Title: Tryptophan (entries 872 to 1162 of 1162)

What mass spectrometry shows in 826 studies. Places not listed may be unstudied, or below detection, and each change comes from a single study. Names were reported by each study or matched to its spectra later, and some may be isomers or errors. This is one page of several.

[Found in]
herb salt (food metagenome): 1 study
bird supplement (food metagenome): 1 study
strawberry jam (food metagenome): 1 study
truffle salt (food metagenome): 1 study
cajun seasoning (food metagenome): 1 study
baby food (food metagenome): 1 study
fig jam (food metagenome): 1 study
crostini bread (food metagenome): 1 study
fruit juice (food metagenome): 1 study
infant formula (food metagenome): 1 study
salad dressing (food metagenome): 1 study
candy bar (food metagenome): 1 study
prepared food (food metagenome): 1 study
cooked cucumber (food metagenome): 1 study
pork stew (food metagenome): 1 study
cooked mushrooms (food metagenome): 1 study
stuffed mushrooms (food metagenome): 1 study
cooked pork (food metagenome): 1 study
Spanish rice (food metagenome): 1 study
tofu (food metagenome): 1 study
vegetable curry (food metagenome): 1 study
beverage (various beverage source organisms): 1 study
food (various food source organisms): 1 study

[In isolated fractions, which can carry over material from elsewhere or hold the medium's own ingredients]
culture medium (Mus musculus): 3 studies
cultured cells, culture medium (Escherichia coli): 2 studies
culture medium (Homo sapiens): 2 studies
skeletal muscle, mitochondrial matrix (Mus musculus): 2 studies
skeletal muscle, extramitochondrial buffer (Mus musculus): 2 studies
HL-1 cells, culture medium (Mus musculus): 2 studies
cultured cells, culture medium (Acinetobacter johnsonii): 1 study
cultured cells, culture medium (Acinetobacter radioresistens): 1 study
cultured cells, culture medium (Acutalibacter muris): 1 study
cultured cells, culture medium (Akkermansia muciniphila): 1 study
egg, polar extract (Apis mellifera): 1 study
cultured cells, culture medium (Bacteroides caecimuris): 1 study
cultured cells, culture medium (Bifidobacterium animalis): 1 study
cultured cells, culture medium (Blautia coccoides): 1 study
cultured cells, culture medium (Clostridium innocuum): 1 study
cultured cells, culture medium (Eggerthella lenta): 1 study
cultured cells, culture medium (Enterocloster clostridioformis): 1 study
cultured cells, culture medium (Enterococcus faecalis): 1 study
cultured cells, ethyl acetate extract of culture broth (Escherichia coli): 1 study
cultured cells, culture medium (Flavonifractor plautii): 1 study
BeWo cells, culture medium (Homo sapiens): 1 study
breast milk, fat fraction (Homo sapiens): 1 study
breast milk, skim fraction (Homo sapiens): 1 study
endometrial mesenchymal stem cells, culture medium (Homo sapiens): 1 study
HT-29 cells, culture medium (Homo sapiens): 1 study
Caco-2 cells, culture medium (Homo sapiens): 1 study
cardiac fibroblasts, culture medium (Homo sapiens): 1 study
BT-474 cells, culture medium (Homo sapiens): 1 study
BT-549 cells, culture medium (Homo sapiens): 1 study
MDA-MB-231 cells, culture medium (Homo sapiens): 1 study
SUM159PT cells, culture medium (Homo sapiens): 1 study
CAR-T cells, culture medium (Homo sapiens): 1 study
erythrocyte culture medium, culture medium (Homo sapiens): 1 study
erythrocyte culture medium, culture medium (Homo sapiens with Babesia divergens): 1 study
lymphoblastoid cell lines, culture medium (Homo sapiens): 1 study
neural progenitor cells, culture medium (Homo sapiens): 1 study
cultured cells, culture medium (Limosilactobacillus reuteri): 1 study
cultured cells, culture medium (Muribaculum intestinale): 1 study
skeletal muscle, mitochondria (Mus musculus): 1 study
C2C12 myotubes, culture medium (Mus musculus): 1 study
heart interstitial fluid, interstitial fluid (Mus musculus): 1 study
kidney interstitial fluid, interstitial fluid (Mus musculus): 1 study
liver interstitial fluid, interstitial fluid (Mus musculus): 1 study
lung interstitial fluid, interstitial fluid (Mus musculus): 1 study
mesenchymal stem cells, cytosol (Mus musculus): 1 study
mesenchymal stem cells, mitochondria (Mus musculus): 1 study
cultured cells, culture medium (Streptococcus mutans): 1 study
HEC-1-A cells, culture medium (Streptococcus pyogenes with Homo sapiens): 1 study
cultured cells, culture medium (Turicimonas muris): 1 study
cultured cells, culture medium (Veillonella parvula): 1 study
fermenting apple juice, particulate matter (microbial community with Malus domestica): 1 study
fermenting apple juice, supernatant (microbial community with Malus domestica): 1 study
reactor water, culture medium (microbial community): 1 study

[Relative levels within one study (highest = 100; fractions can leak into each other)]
Canis lupus familiaris: duodenum 100, ileum 68, colon 13, rectum 11
Canis lupus familiaris: ileum 100, duodenum 45, rectum 10, colon 7

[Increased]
human BIN-67 ovarian cancer cells; glucose deprivation (24 h) vs untreated: 2× (n=4)
human BIN-67 ovarian cancer cells; glutamine deprivation (24 h) vs untreated: 5.1× (n=4)
blood plasma of fasting northern elephant seals; 60 min vs 0 min of insulin infusion, late fasting: 1.8× (n=4)
serum of adult mice; chronic 1% CCl4 vs olive oil control: 1.5× (n=6)
serum of adult mice; chronic 10% CCl4 vs olive oil control: 1.8× (n=6)
bone marrow-derived macrophages from mice; killed Citrobacter rodentium (4 h) vs untreated: 1.7× (n=4)
brain of Aldh7a1-/- mice fed a 0.9% lysine diet; lysine alpha-oxidase (150 U/kg, 7 h) vs PBS: 1.7× (n=3)
bronchoalveolar lavage fluid of adult male C57BL/6 mice; bleomycin (1 week) vs saline: 3.1× (n=6)
bronchoalveolar lavage fluid of adult male C57BL/6 mice; bleomycin (2 weeks) vs saline: 2.3× (n=6)
human BT-474 breast cancer cells; 20 mM dimethylmalonate vs untreated: 3× (n=3)
human BT-474 breast cancer cells; 1 µM rotenone vs untreated (24 h): 1.6× (n=3)
human BT-474 breast cancer cells; 2 µM rotenone vs untreated (24 h): 1.6× (n=3)
human BT-474 breast cancer cells; 5 µM rotenone vs untreated (24 h): 1.6× (n=3)
human BT-474 breast cancer cells; 20 µM rotenone vs untreated (24 h): 2× (n=3)
human BT-474 breast cancer cells; 40 µM rotenone vs untreated (24 h): 1.9× (n=3)
human BT-474 breast cancer cells; 10 µM Fasnall vs vehicle: 1.7× (n=3)
human BT-474 breast cancer cells; 20 µM Fasnall vs vehicle: 2× (n=3)
human BT-474 breast cancer cells; 40 µM Fasnall vs vehicle: 2.6× (n=3)
human BT-474 breast cancer cells (intracellular metabolites); 5 uM Fasnall vs untreated: 1.7× (n=3)
human BT-474 breast cancer cells (intracellular metabolites); 40 uM Fasnall vs untreated: 2.5× (n=3)
human BT549 breast cancer cells grown in suspension (poly-HEMA-coated plates); 10 µM AT-0174 vs DMSO vehicle: 1.8× (n=3)
activated splenic CD8+ T cells from mice, cultured 24 h with anti-CD3, anti-CD28 and IL-2; Pgd knockout vs Pgd flox/flox control: 1.5× (n=3)
cecal contents of C57BL/6 mice; DSS colitis (1.5% DSS for 5 days) vs control: 16× (n=5)
cecum tissue of 8-week-old female C57BL/6J mice; ampicillin vs vehicle, both with mock gavage: 1.8× (n=5)
brain cortex of rats; post-stroke depression model vs sham operation: 1.6× (n=6)
fresh cerebrospinal fluid of CD-1 mice vs fresh cerebrospinal fluid of adult CD-1 mice; embryonic (E14.5) CSF vs adult female CSF, both fresh: 2× (n=4)
fresh cerebrospinal fluid of CD-1 mice vs fresh cerebrospinal fluid of adult CD-1 mice; embryonic (E14.5) CSF vs adult male CSF, both fresh: 2.5× (n=4)
frozen cerebrospinal fluid of CD-1 mice vs frozen cerebrospinal fluid of adult CD-1 mice; embryonic (E14.5) CSF vs adult female CSF, both frozen: 3.7× (n=4)
frozen cerebrospinal fluid of CD-1 mice vs frozen cerebrospinal fluid of adult CD-1 mice; embryonic (E14.5) CSF vs adult male CSF, both frozen: 3.5× (n=4)
cortex of mice; LPS vs baseline: 1.8× (n=4)
Salmonella enterica serovar Typhimurium cells grown in M9 minimal medium; ridA knockout vs wild type: 2.2× (n=6)
Salmonella enterica serovar Typhimurium cells grown in M9 minimal medium; ridA Rid2 Rid7 triple knockout vs wild type: 2.6× (n=6)
Salmonella enterica cells grown in M9 minimal medium; ridA knockout vs wild type: 2× (n=6)
Salmonella enterica cells grown in M9 minimal medium; ridA Rid2 Rid7 triple knockout vs wild type: 1.9× (n=6)
Saccharomyces cerevisiae cells grown in synthetic complete medium; GSH1 deletion vs wild type: 3.8× (n=5)
Escherichia coli BW25113 cells grown in MOPS rich medium vs Escherichia coli BW25113 cells grown in MOPS minimal medium with glucose; MOPS rich medium vs MOPS minimal medium, growth stages pooled: 69× (n=12)
met6 knockout Saccharomyces cerevisiae CEN.PK cells; 2 h methionine removal vs 0 h (methionine-supplemented): 2.4× (n=3)
met6 knockout Saccharomyces cerevisiae CEN.PK cells; 4 h methionine removal vs 0 h (methionine-supplemented): 7.9× (n=3)
met6 knockout Saccharomyces cerevisiae CEN.PK cells; 15 h methionine removal vs 0 h (methionine-supplemented): 9.8× (n=3)
SAM1 SAM2 double-knockout Saccharomyces cerevisiae cells (CEN.PK); 4 h after SAM withdrawal vs 0 h: 2.1× (n=3)
SAM1 SAM2 double-knockout Saccharomyces cerevisiae cells (CEN.PK); 6 h after SAM withdrawal vs 0 h: 2.6× (n=3)
SAM1 SAM2 double-knockout Saccharomyces cerevisiae cells (CEN.PK); 15 h after SAM withdrawal vs 0 h: 1.7× (n=3)
co-culture of Lentilactobacillus kefiri and Lactobacillus kefiranofaciens cells grown in MRS medium; 37 °C vs 30 °C growth temperature: 5.6× (n=10)
Porphyromonas gingivalis ATCC 33277 cells grown in TSB; curcumin vs untreated, 24 h anaerobic growth in TSB: 2.5× (n=3)
culture supernatant of Pseudomonas aeruginosa CW41 in a hollow-fiber infection model; ceftolozane/tazobactam 9 g/day vs untreated, at 47 h: 2.3× (n=3)
culture medium conditioned by mouse non-small-cell lung cancer tumor-derived cell lines; PolG D256A mutant vs wild-type PolG tumor-derived cell lines: 8.7× (n=4)
extensively drug-resistant Mycobacterium tuberculosis grown on agar-supported filters; 20 mM trehalose vs untreated: 1.7× (n=45)
stool of healthy adult volunteers; exclusive enteral nutrition diet vs omnivore diet: 2.8× (n=10)
feces of adult male Swiss Webster mice; Anaerostipes sp. mono-colonization vs germ-free: 1.6× (n=8)
feces of adult male Swiss Webster mice; Citrobacter portucalensis mono-colonization vs germ-free: 1.6× (n=8)
feces of infants and young children; age 6 months vs birth: 1.5× (n=40)
human feces; colorectal adenoma vs healthy controls: 1.7× (n=30)
feces of adult male C57BL/6 mice; Altered Schaedler flora colonization vs germ-free: 1.8× (n=6)
feces of adult male C57BL/6 mice; specific pathogen free microbiota vs germ-free: 1.5× (n=6)
flag leaves of bread wheat cultivar Sonalika; high temperature vs control temperature, 7 days: 17× (n=6)
flag leaves of stay-green bread wheat genotype; high temperature vs control temperature, 7 days: 7.1× (n=6)
flag leaves of stay-green bread wheat genotype; high temperature vs control temperature, 10 days: 13× (n=6)
gastrocnemius muscle of adult male mice; mdx vs C57BL10 control, both sedentary: 1.5× (n=5)
gastrocnemius muscle of adult male mice; treadmill exercise to exhaustion vs sedentary, C57BL10 control: 2.1× (n=5)
human HTR-8/SVneo trophoblast cells; DCVC (6 h) vs untreated: 3.3× (n=5)
human HTR-8/SVneo trophoblast cells; DCVC (12 h) vs untreated: 4× (n=5)
HY19636 mouse pancreatic ductal adenocarcinoma cells; DRP-104 vs untreated: 1.7× (n=3)
perfusate of isolated pig kidneys perfused normothermically with autologous whole blood; 240 min vs baseline of perfusion, warm ischemia kidneys: 3× (n=6)
red blood cell based perfusate of isolated normothermically perfused pig kidneys; 4 h of perfusion vs baseline in control kidneys: 61× (n=3)
red blood cell based perfusate of isolated normothermically perfused pig kidneys; 4 h of perfusion vs baseline in warm ischemia kidneys: 19× (n=3)
red blood cell based perfusate of isolated normothermically perfused pig kidneys; 4 h of perfusion vs baseline in cold ischemia kidneys: 34× (n=4)
perfusate of normothermically perfused human kidneys donated after circulatory death and not used for transplantation; 60 min of perfusion vs baseline, kidneys donated after circulatory death: 8.1× (n=4)
perfusate of normothermically perfused human kidneys donated after circulatory death and not used for transplantation; 2 h of perfusion vs baseline, kidneys donated after circulatory death: 14× (n=4)
perfusate of normothermically perfused human kidneys donated after circulatory death and not used for transplantation; 4 h of perfusion vs baseline, kidneys donated after circulatory death: 22× (n=4)
human Kuramochi ovarian cancer cells adapted to 320 uM olaparib; olaparib (320 uM, 24 h) vs untreated, in resistant cells: 1.6× (n=3)
whole 5 dpf zebrafish larvae (pools of 10); CID661578 (10 µM, 24 h) vs DMSO: 2.5× (n=6)
whole 7-day-old zebrafish larvae; ndufs2-/- vs wild type: 3.5× (n=3)
rosette leaves of 3-week-old Arabidopsis thaliana Col-0 (DR5 line) plants; drought for 12 days vs well-watered, wild type: 3.2× (n=5)
rosette leaves of 3-week-old Arabidopsis thaliana Col-0 (DR5 line) plants; drought for 14 days vs well-watered, wild type: 22× (n=5)
rosette leaves of 3-week-old Arabidopsis thaliana Col-0 (DR5 line) plants; drought for 14 days vs well-watered, hda6 mutant: 4.2× (n=4)
leaves of in vitro cultured hybrid aspen T89 shoots; 2.0% PEG6000 vs no PEG6000 in wild type: 8.1× (n=5)
leaves of in vitro cultured hybrid aspen T89 shoots; 2.0% PEG6000 vs no PEG6000 in AtGolS2 line 5: 20× (n=5)
leaves of in vitro cultured hybrid aspen T89 shoots; 2.0% PEG6000 vs no PEG6000 in AtGolS2 line 14: 14× (n=5)
leaves of 14-day-old maize plants; Cochliobolus heterostrophus inoculation vs mock, both after heat stress and return to 28°C: 6× (n=4)
left ventricular myocardium of human hearts; ischemic cardiomyopathy vs donor, males: 2.2× (n=7)
left ventricular myocardium of human hearts; dilated cardiomyopathy vs donor, males: 2.1× (n=7)
liver of C57BL/6 mice; day 1 vs day 7 after birth: 3× (n=3)
liver of adult mice; iron dextran infusion vs saline infusion, without irradiation: 2.1× (n=4)
lung of adult male C57BL/6 mice; ischemic acute kidney injury (4 h) vs sham surgery (4 h): 1.7× (n=10)
human MDA-MB-231 breast cancer cells; hSPAR-C overexpression vs empty vector: 1.7× (n=3)
human MDA-MB-468 breast cancer cells; homocysteine medium (24 h) vs methionine medium: 1.9× (n=4)
human MDA-MB-468 breast cancer cells; homocysteine medium (48 h) vs methionine medium: 2.1× (n=4)
canine MDCK kidney cells; Exoc5 knockdown vs control: 64× (n=6)
mouse erythroleukemia (MEL) cells; AICAR (500 nM) vs vehicle, both in 2000 nM folic acid: 5.1× (n=3)
mouse erythroleukemia (MEL) cells; SHIN1 (1.25 uM) vs vehicle, both in 2000 nM folic acid: 6.8× (n=3)
mouse erythroleukemia (MEL) cells in culture; 100 nM folic acid for 6 days vs 2,000 nM folic acid: 2.2× (n=3)
mouse erythroleukemia (MEL) cells in culture; 100 nM folic acid for 8 days vs 2,000 nM folic acid: 2.5× (n=3)
mother bulbs of field-grown Corydalis yanhusuo; maturity period vs expansion period: 3.9× (n=3)
red blood cells of mice; 7 Gy irradiation vs not irradiated, after saline infusion: 2.1× (n=4)
red blood cells of mice; 9 Gy irradiation vs not irradiated, after saline infusion: 2× (n=4)
red blood cells of mice; 7 Gy irradiation vs not irradiated, after iron dextran infusion: 1.6× (n=5)
seeds of cowpea (Vigna unguiculata); 35 °C vs 25 °C germination, both 12 h light and 140% water: 1.8× (n=3)
12-day-old Arabidopsis thaliana Col-0 seedlings; acc1-5 mutant vs wild type: 4.4× (n=7)
shoots of 2-week-old Arabidopsis thaliana Col plants grown under high CO2; 12 h vs 2 min after shift from high CO2 to ambient air, cytGLYK line: 3.2× (n=3)
shoots of 2-week-old Arabidopsis thaliana Col plants grown under high CO2; 24 h vs 2 min after shift from high CO2 to ambient air, cytGLYK line: 2.6× (n=3)
skeletal muscle of mice; muscle insulin receptor and IGF-1 receptor double knockout vs control: 1.8× (n=6)
son bulbs of field-grown Corydalis yanhusuo; maturity period vs expansion period: 2.1× (n=3)
spleen of mice; 7 Gy irradiation vs not irradiated, both saline-infused: 1.6× (n=4)
spleen of mice; 9 Gy irradiation vs not irradiated, both saline-infused: 1.9× (n=4)
spleen of mice; 10 Gy irradiation vs not irradiated, both saline-infused: 1.9× (n=4)
spleen of mice; 11 Gy irradiation vs not irradiated, both saline-infused: 1.7× (n=4); this study has 3 more such comparisons
particulate microbial community from surface seawater at an equatorial North Pacific station near 2.6°N; 96 h incubation with 13C7,15N-homarine vs T0 with 13C7,15N-homarine: 3.1× (n=3)
urine from isolated normothermically perfused pig kidneys; 22 h cold ischemia vs no ischemia, urine from second hour of perfusion: 2.5× (n=6)
urine of adults with cholelithiasis vs urine of adults; cholelithiasis with Liver-Gallbladder Damp-Heat syndrome vs healthy: 2.1× (n=28)
uterine fluid of Holstein dairy cows; cows with metritis vs matched cows without metritis, on the day of metritis diagnosis: 1.7× (n=52)
whole adult Drosophila melanogaster flies; 31-day-old vs 5-day-old females: 2.4× (n=3)

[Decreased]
mouse 3T3-L1 cells; MDI differentiation day 8 vs undifferentiated: 1.6× (n=3)
mouse 3T3-L1 cells; Idh3b siRNA vs control siRNA, day 7 of differentiation: 2.4× (n=3)
biofilms of Escherichia coli grown for 72 h in CFA medium; 0.25% MgSO4 vs 0.01% MgSO4: 2.6× (n=5)
biofilms of Escherichia coli grown for 72 h in CFA medium; 0.40% MgSO4 vs 0.01% MgSO4: 2× (n=5)
biofilms of Escherichia coli grown for 72 h in CFA medium; 0.50% MgSO4 vs 0.01% MgSO4: 1.5× (n=5)
blood plasma of non-obese diabetic (NOD) mice; type 1 diabetes (hyperglycemic) vs non-diabetic: 2.3× (n=30)
human EDTA blood plasma; necrotizing soft-tissue infection vs non-infected controls: 2.3× (n=24)
plasma of mice bearing A375 human melanoma xenografts; long-chain triglyceride ketogenic diet vs control diet: 1.6× (n=11)
plasma from adult humans; septic shock vs ambulatory controls: 2.4× (n=19)
blood plasma of adults; EGFR TKI-resistant vs treatment-naive EGFR-mutant NSCLC: 1.9× (n=10)
plasma of healthy adult volunteers; naproxen vs placebo, 7 days, 4 h after last dose: 1.7× (n=16)
serum of 15-month-old male mice; 16 h fast vs fed, wild type: 1.7× (n=6)
serum of 15-month-old male mice; 4 h fast vs fed, SIRT1 overexpression: 1.6× (n=7)
serum of 15-month-old male mice; 16 h fast vs fed, SIRT6 overexpression: 1.8× (n=6)
serum of 15-month-old male mice; 4 h fast vs fed, SIRT6 overexpression: 1.6× (n=6)
serum of adult male mice; CSF1-Fc vs saline, both fasted 24 h: 2.6× (n=4)
serum of adult humans; tuberculosis patients vs healthy controls: 1.6× (n=18)
serum of human adults; sepsis-induced indirect ARDS vs non-ARDS controls: 2.6× (n=30)
serum of human adults; sepsis-induced direct ARDS vs non-ARDS controls: 3.4× (n=30)
serum of male C57BL/6 STAM-model mice at 7 weeks of age; STZ plus high-fat diet (STAM) vs control at 7 weeks of age: 1.9× (n=5)
brains of honeybee workers; workers aged 1 day vs newly emerged workers: 1.9× (n=15)
brains of honeybee workers; workers aged 3 days vs newly emerged workers: 4.2× (n=15)
brains of honeybee workers; workers aged 5 days vs newly emerged workers: 6.7× (n=15)
brains of honeybee workers; nurses aged 7-10 days vs newly emerged workers: 9.4× (n=15); this study has 2 more such comparisons
C2C12 myoblasts expressing FOXO1-estrogen receptor fusion protein; tamoxifen (24 h, FOXO1-ER activation) vs vehicle: 1.6× (n=3)
in vitro differentiated CD4+ T cells from wild-type C57BL/6 mice; Th17 conditions vs no added cytokines, wild type: 1.7× (n=3)
activated CD8+ T cells from mouse spleen and lymph nodes, cultured in vitro; GOT1 knockout vs wild type, in serine-replete medium: 1.5× (n=3)
activated CD8+ T cells from mouse spleen and lymph nodes, cultured in vitro; GOT1 knockout vs wild type, in serine-free medium: 2× (n=3)
cecal contents of 129S1/SvImJ mice; metronidazole vs placebo, both on high-fat diet: 1.9× (n=4)
cecal contents of C57BL/6J mice; metronidazole vs placebo, both on high-fat diet: 2.7× (n=4)
cecal contents of adult male Swiss Webster mice; five-member bacterial community vs germ-free: 1.6× (n=9)
cecal contents of adult male Swiss Webster mice; conventional microbiota vs germ-free: 1.9× (n=3)
cecal contents of adult male Swiss Webster mice; six-member bacterial community vs germ-free: 1.7× (n=5)
cecal contents of adult male Swiss Webster mice; Clostridium sporogenes mono-colonization vs germ-free: 1.7× (n=4)
cecum content of 12-week-old mice; SPF microbiota colonization vs germ-free: 4.5× (n=7)
cecal contents of BALB/c mice colonized with a 14-member synthetic human gut microbiota vs cecal contents of germ-free BALB/c mice; 14SM colonization vs germ-free, both on fiber-free diet: 2.5× (n=4)
cecal contents of BALB/c mice colonized with a 14-member synthetic human gut microbiota vs cecal contents of germ-free BALB/c mice; 14SM colonization vs germ-free, both on fiber-rich diet: 2.4× (n=4)
brain cortex of rats; 10 mg/kg ZL006 vs vehicle, in the post-stroke depression model: 1.5× (n=6)
postmortem cortex of adult human males; Fragile X syndrome vs typically developing: 1.9× (n=6)
cerebrospinal fluid of adult NOD-SCID mice; CNS leukemia vs healthy control: 2.1× (n=4)
cerebrospinal fluid of pediatric acute lymphoblastic leukemia patients; start of consolidation II vs diagnosis before treatment: 1.8× (n=57)
colon of mice; 11 Gy irradiation vs not irradiated, both after saline infusion: 2.1× (n=4)
luminal contents of the colon of C57BL/6 mice; amoxicillin vs vehicle: 1.5× (n=5)
Saccharomyces cerevisiae cells grown in SD medium with leucine; concanamycin A vs DMSO, vps27 knockout: 3.9× (n=4)
Streptococcus gordonii DL1 cells grown in chemically defined medium with 0.2% glucose; 5% D-tagatose vs no D-tagatose, both with 0.2% glucose: 3× (n=4)
anaerobic liquid cultures of Fusobacterium nucleatum (cells and medium); 48 h vs 6 h of growth in Mega medium: 190× (n=3)
non-axenic Prochlorococcus MED4 cultures with associated heterotrophic bacteria; high-dose P-SSP7 infection vs no virus, 48 h: 1.9× (n=3)
culture medium conditioned by activated mouse OT-I CD8+ T cells vs cell culture medium without cells, incubated for 48 h; medium after 48 h of activated T cell culture vs blank medium at 48 h: 2.8× (n=3)
embryos dissected from dry mature seeds of barley landrace HOR 2110 (B1); drought vs control conditions during seed production: 1.6× (n=3)
feces of germ-free C57BL/6 mice; Bacteroides acidifaciens colonization vs germ-free: 1.9× (n=4)
feces of germ-free C57BL/6 mice; Clostridia consortium colonization vs germ-free: 3.2× (n=4)
feces of germ-free C57BL/6 mice; Escherichia coli colonization vs germ-free: 20× (n=3)
feces of adult male Swiss Webster mice; conventional microbiota vs germ-free: 2.3× (n=3)
feces of adult male Swiss Webster mice; Clostridium sporogenes mono-colonization vs germ-free: 1.7× (n=4)
feces of mice; acute 5% CCl4 (single dose) vs olive oil control: 1.7× (n=6)
feces of female C57BL/6J mice bearing subcutaneous tumors; high-cellulose purified diet with 1.9% inulin vs low-fiber purified diet, both with anti-PD-1: 2.6× (n=6)
gonads of adult male Palaemon serratus prawns vs gonads of adult female Palaemon serratus prawns; male vs female gonads: 11× (n=10)
guts (crop removed) of Apis mellifera worker honeybees; day 5 workers vs newly emerged workers (day 0): 2.5× (n=15)
guts (crop removed) of Apis mellifera worker honeybees; nurse workers (days 7-10) vs newly emerged workers (day 0): 2.5× (n=15)
guts (crop removed) of Apis mellifera worker honeybees; new foragers vs newly emerged workers (day 0): 2.7× (n=11)
guts (crop removed) of Apis mellifera worker honeybees; experienced foragers vs newly emerged workers (day 0): 5.1× (n=11)
guts (crop removed) of Apis mellifera worker honeybees; experienced foragers vs new foragers: 1.9× (n=11)
heart of adult male C57BL/6J mice; pentobarbital anesthesia vs cervical dislocation: 1.7× (n=8)
haemolymph of captive adult Cherax tenuimanus crayfish; males vs females, both before pairing: 2.4× (n=5)
mouse HY15549 iSNAT2 KPC pancreatic cancer cells (endogenous Slc38a2 deleted, dox-inducible human SLC38A2); SNAT2 knockout (no doxycycline) vs SNAT2 re-expressed (doxycycline): 1.9× (n=5)
intestinal epithelial cells from the proximal small intestine of adult Dars2 fl/fl mice; Dars2 knockout vs control, both Dars2 fl/fl mice given tamoxifen: 2.3× (n=8)
perfusate of isolated pig kidneys perfused normothermically with autologous whole blood; 22 h cold ischemia vs no ischemia, after 240 min of perfusion: 1.6× (n=6)
perfusate of isolated pig kidneys perfused normothermically with autologous whole blood; 60 min warm ischemia vs no ischemia, after 240 min of perfusion: 2.4× (n=6)
perfusate of isolated pig kidneys perfused normothermically with autologous whole blood; 60 min warm ischemia vs no ischemia, after 60 min of perfusion: 2.2× (n=6)
red blood cell based perfusate of isolated normothermically perfused pig kidneys; warm ischemia vs control kidneys, at 4 h of perfusion: 2.7× (n=3)
red blood cell based perfusate of isolated normothermically perfused pig kidneys; cold ischemia vs control kidneys, at 4 h of perfusion: 1.6× (n=3)
red blood cell based perfusate of isolated normothermically perfused pig kidneys; warm ischemia vs control kidneys, at 1 h of perfusion: 2.6× (n=3)
liver of adult male C57BL/6J mice; continuous isoflurane anesthesia vs cervical dislocation: 1.7× (n=8)
liver of adult male C57BL/6J mice; pentobarbital anesthesia vs cervical dislocation: 2.2× (n=8)
liver of C57BL/6 mice; day 21 vs day 7 after birth: 2.2× (n=5)
liver of C57BL/6 mice; day 28 vs day 7 after birth: 3.3× (n=5)
liver of C57BL/6 mice; day 56 vs day 7 after birth: 3.1× (n=5)
liver of adult male C57BL/6J mice; 24 h fasted vs fed, both saline-treated: 2× (n=4)
liver of adult male and female C57BL/6J mice; high-fat diet with 1.5% BHA vs high-fat diet alone: 2.1× (n=14)
human MDA-MB-453 breast cancer cells cultured with 13C11-tryptophan; TNFα + IL1β vs vehicle, 48 h, attached: 2.1× (n=3)
WM3000 human melanoma xenograft tumors in mice; long-chain triglyceride ketogenic diet vs control diet: 1.7× (n=12)
WM3000 human melanoma xenograft tumors in mice; LCT-MCT ketogenic diet vs control diet: 1.6× (n=12)
human macrophages differentiated in culture from CD14+ blood monocytes with M-CSF; IFN-gamma and LPS for 24 h vs M0 (M-CSF only): 26× (n=3)
human macrophages differentiated in culture from CD14+ blood monocytes with M-CSF; LPS and immune complexes for 72 h vs M0 (M-CSF only): 31× (n=3)
human macrophages differentiated in culture from CD14+ blood monocytes with M-CSF; IFN-gamma and LPS for 72 h vs M0 (M-CSF only): 61× (n=3)
human monocyte-derived macrophages differentiated with M-CSF; Leishmania donovani infection (12 h) vs uninfected: 2.5× (n=7)
human monocyte-derived macrophages differentiated with M-CSF; Leishmania donovani infection (36 h) vs uninfected: 2.3× (n=5)
ovaries of Micro-Tom tomato plants; pollination vs no pollination at 2 days after anthesis, wild type: 2.4× (n=6)
ovaries of Micro-Tom tomato plants; procera mutant vs wild type, 2 days after anthesis, no pollination: 2× (n=6)
FACS-sorted prominin-1-positive proximal tubule cells from kidneys of newborn (P0) mice; rapamycin vs untreated, in Tsc1 knockout: 1.5× (n=3)
retina of C57BL/6 mice; streptozotocin-induced diabetes (12 weeks) vs vehicle control: 4.9× (n=5)
mitochondria isolated from skeletal muscle of female C57BL/6J mice, incubated in vitro with substrates; 20 min vs 0 min of incubation with 2.4 µM palmitic acid: 2.2× (n=5)
longissimus dorsi muscle (ribeye) of Black Angus cattle; grass-fed (pasture-finished) vs grain-fed: 1.8× (n=8)
conditioned culture medium of human SUM159PT breast cancer cells; TDO2 overexpression vs empty vector: 1.6× (n=3)
tail tissue of Xenopus tropicalis tadpoles (stage 41-43); 24 h after tail amputation vs 0 h after amputation: 2.2× (n=8)
Gr1-positive tumor-associated myeloid cells isolated by magnetic beads from brain tumors of glioma-bearing mice; radiation plus nanoparticle therapy vs radiation alone: 2.5× (n=3)
human UMRC-6 clear cell renal carcinoma cells expressing CRISPR guides; SLC1A1 knockout vs non-targeting control guide: 1.7× (n=3)
whole Caenorhabditis elegans worms; fasting for 4 hours vs fed ad libitum: 1.6× (n=3)

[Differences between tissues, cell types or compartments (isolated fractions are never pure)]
intestinal contents of healthy adult dogs; colon vs ileum: 4.5× lower (n=6)
Mus musculus; liver vs kidney, both saline-treated: 2.1× lower (n=5)
Mus musculus interstitial fluid; liver vs heart interstitial fluid: 1.9× lower (n=8)
Mus musculus; tumor interstitial fluid vs plasma: 2.7× lower (n=14)